Title: Arfrp1 ADP-ribosylation factor-related protein 1, Rattus norvegicus

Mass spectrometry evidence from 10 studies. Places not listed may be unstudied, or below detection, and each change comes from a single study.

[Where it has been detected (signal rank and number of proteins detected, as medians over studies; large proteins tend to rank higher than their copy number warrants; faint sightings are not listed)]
- cultured neuronal cells	rank 2600 of 6300 (1 study)
- neurointermediate lobe of pituitary	rank 3400 of 7400 (2 studies, 3000 to 3800)
- R28 cells	rank 2600 of 4200 (1 study)
- lateral septum	rank 2500 of 3800 (1 study)
- frontal cortex	rank 3800 of 6700 (1 study)
- INS-1E cells	rank 4700 of 10000 (1 study)
- bone marrow mesenchymal stromal cells	rank 4100 of 7300 (1 study)

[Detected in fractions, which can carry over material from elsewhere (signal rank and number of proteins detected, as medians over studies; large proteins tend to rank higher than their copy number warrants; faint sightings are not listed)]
- INS-1E cells, membranes	rank 2400 of 9300 (1 study)

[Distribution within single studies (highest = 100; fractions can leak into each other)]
- fractions of INS-1E cells: membranes 100, whole 35, nucleus 19, cytoplasm 8

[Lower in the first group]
- angiotumoroid (tumor cells plus microvascular fragments) vs tumor cell spheroid — angiotumoroids of primary rat breast tumor cells co-cultured with adipose-derived microvascular fragments in low-attachment culture vs spheroids of primary rat breast tumor cells grown in low-attachment culture — 1.7-fold (n=4)
- 3 days of differentiation vs undifferentiated myoblasts — membrane-enriched fraction of rat L6 myoblast cell line differentiated into myotubes — 1.5-fold (n=3)
- 7-day myotubes vs undifferentiated myoblasts — membrane-enriched fraction of rat L6 myoblast cell line differentiated into myotubes — 1.9-fold (n=3)

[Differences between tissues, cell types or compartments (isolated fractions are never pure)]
- cytoplasm vs total lysate — Rattus norvegicus INS-1E cells — 5.5-fold lower (n=3)
- membrane fraction vs total lysate — Rattus norvegicus INS-1E cells — 2.3-fold higher (n=3)
- nucleus vs total lysate — Rattus norvegicus INS-1E cells — 2-fold lower (n=3)